IGLL1 Immunoglobulin lambda-like polypeptide 1 in Homo sapiens

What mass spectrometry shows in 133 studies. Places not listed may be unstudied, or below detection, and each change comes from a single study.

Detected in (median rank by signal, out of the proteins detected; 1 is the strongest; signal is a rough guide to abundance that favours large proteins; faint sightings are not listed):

* urine	rank 78 of 2100 (6 studies, 34 to 660)
* drain fluid	rank 140 of 1500 (1 study)
* surgical drain fluid	rank 220 of 1700 (1 study)
* tear fluid	rank 320 of 3000 (5 studies, 70 to 1000)
* aqueous humor	rank 260 of 1500 (2 studies, 210 to 320)
* feces	rank 170 of 610 (1 study)
* blood plasma	rank 160 of 370 (40 studies, middle half 75 to 210)
* blood plasma (Homo sapiens with Severe acute respiratory syndrome coronavirus 2)	rank 150 of 290 (1 study)
* blood serum	rank 170 of 400 (15 studies, middle half 140 to 210)
* follicular fluid	rank 270 of 980 (1 study)
* saliva	rank 290 of 820 (5 studies, 110 to 540)
* stool	rank 230 of 370 (1 study)
* carotid atherosclerotic plaque	rank 810 of 4400 (1 study)
* aortic valve	rank 760 of 3800 (1 study)
* cerebrospinal fluid	rank 430 of 1200 (7 studies, 180 to 810)
* bronchoalveolar lavage fluid	rank 730 of 3200 (2 studies, 120 to 1300)
* left ventricle	rank 940 of 5300 (2 studies, 610 to 1300)
* wound fluid	rank 380 of 750 (1 study)
* dermal interstitial fluid	rank 310 of 480 (1 study)
* LOUCY cells	rank 1200 of 3600 (1 study)
* RS4;11 cells	rank 1800 of 5800 (1 study)
* melanoma	rank 2000 of 7300 (1 study)
* PEER cells	rank 1400 of 3400 (1 study)
* NALM-6 cells	rank 2400 of 8100 (1 study)
* uterine fluid	rank 1400 of 2400 (1 study)
* CD34+ bone marrow cells	rank 2200 of 4100 (1 study)
* P12-ICHIKAWA cells	rank 2000 of 3300 (1 study)
* acute myeloid leukemia cells	rank 2400 of 4300 (1 study)
* Jurkat cells	rank 3400 of 7000 (6 studies, 2500 to 5400)
* AML cells	rank 3100 of 5400 (2 studies, 2200 to 4000)
* ME-1 cells	rank 3300 of 5800 (1 study)
* HL-60 cells	rank 3400 of 5500 (4 studies, 540 to 3800)
* ovarian tumor	rank 4500 of 8900 (1 study)
* mobilized peripheral blood CD34+ cells	rank 4300 of 8300 (1 study)
* lung	rank 4900 of 9800 (2 studies, 4300 to 5500)
* myocardium	rank 4200 of 6000 (1 study)
* colorectal tumor	rank 5400 of 10000 (1 study)
* head and neck squamous cell carcinoma tumor	rank 5200 of 9200 (1 study)
* leukemic stem/progenitor cells	rank 5100 of 7800 (1 study)

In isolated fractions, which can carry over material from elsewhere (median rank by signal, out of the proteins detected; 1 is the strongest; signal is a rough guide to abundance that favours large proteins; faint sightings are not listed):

* ascites, soluble fraction	rank 110 of 380 (1 study)
* blood plasma, extracellular vesicles	rank 190 of 880 (3 studies, 92 to 270)
* blood plasma, depleted of abundant proteins	rank 300 of 2200 (2 studies, 210 to 390)
* SUP-B15 cells, cell surface	rank 340 of 2300 (1 study)
* ascites, extracellular vesicles	rank 340 of 1600 (2 studies, 270 to 400)
* cerebrospinal fluid, bead-enriched fraction	rank 330 of 1300 (1 study)
* saliva, extracellular vesicles	rank 310 of 1100 (1 study)
* TOM-1 cells, cell surface	rank 440 of 2300 (1 study)
* RS4;11 cells, cell surface	rank 500 of 2600 (1 study)
* BV-173 cells, cell surface	rank 590 of 2500 (1 study)
* BLaER1 cells, chromatin	rank 1000 of 4800 (1 study)

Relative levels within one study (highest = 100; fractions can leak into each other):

* SUP-B15 cells cell surface 100, RS4;11 cells cell surface 60, TOM-1 cells cell surface 50, BV-173 cells cell surface 46, down to KOPN-8 cells cell surface 11
* RS4;11 cells 100, ME-1 cells 32, HL-60 cells 24, KG-1a cells 15, down to EOL-1 cells 12
* NALL-1 cells 100, Kasumi-9 cells 100, SUP-B15 cells 97, P30-OHKUBO cells 96, down to MOLT-17 cells 6
* fractions of blood plasma: whole 100

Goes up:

* extracellular vesicles isolated from human amniotic fluid | term vs second trimester gestation | 2.6-fold (n=6)
* blood plasma from adult human patients with a rare dermatological genetic disease vs blood plasma from adult human control patients | rare dermatological genetic disease patients vs control patients | 3.8-fold (n=5)
* left ventricular myocardium of adult women | non-peripartum cardiomyopathy vs healthy donors | 1.5-fold (n=4)
* human OCI-Ly18 diffuse large B cell lymphoma cells | DOT1L inhibitor plus EZH2 inhibitor vs DMSO | 1.6-fold (n=4)
* human OCI-Ly8 diffuse large B cell lymphoma cells | DOT1L inhibitor plus EZH2 inhibitor vs DMSO | quantified only in Combination (n=4)
* human P12-ICHIKAWA T-cell acute lymphoblastic leukemia cells | triciribine (24 h) vs DMSO (24 h) | 1.4-fold (n=4)
* urine of adult people | CKD stage 3 vs healthy controls | 4.2-fold (n=6)
* urine of adult people | CKD stage 5 vs healthy controls | 2.5-fold (n=6)
* tissue-engineered human veins | reconditioning with whole blood vs decellularized | 4.5-fold (n=15)

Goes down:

* chromatin fraction of human BLaER1 cells | 24 h after induction vs uninduced, both DMSO vehicle | 6.7-fold (n=3)
* large extracellular vesicles isolated from blood plasma of healthy adults | 7 days storage vs immediate processing, citrate tube | quantified only in Citrate 0 d (n=3)
* human HL-60 acute myeloid leukemia cells | venetoclax-azacitidine resistant subline vs parental | 7.1-fold (n=4)
* human HL-60 cells | ATRA (10 µM, 72 h) vs no ATRA, wild type | quantified only in WT 72 h (n=2)
* human HL-60 clone 15 cells | sodium butyrate (0.5 mM, 5 days) vs undifferentiated | 5.2-fold (n=4)
* human HL-60 clone 15 cells | sodium butyrate plus IL-5 (5 days) vs undifferentiated | 6.5-fold (n=4)
* human NCI-H1944 lung adenocarcinoma cells | IFN-γ (48 h) vs no IFN-γ, both with negative control siRNA | 1.8-fold (n=3)
* postoperative abdominal drain fluid from patients after pancreatic surgery | postoperative leakage vs no leakage, day 3 after surgery | 2.1-fold (n=14)

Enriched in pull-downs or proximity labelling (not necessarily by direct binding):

* Strep-Tactin pull-downs from pooled human blood plasma | streptolysin O pull-down vs GFP alone, plasma diluted to 50% | quantified only in SLO 50% (n=3, technical repeats)

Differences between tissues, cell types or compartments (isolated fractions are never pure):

* Homo sapiens ascites | EV-rich SEC fraction vs bulk protein SEC fraction | 3.8-fold lower (n=12)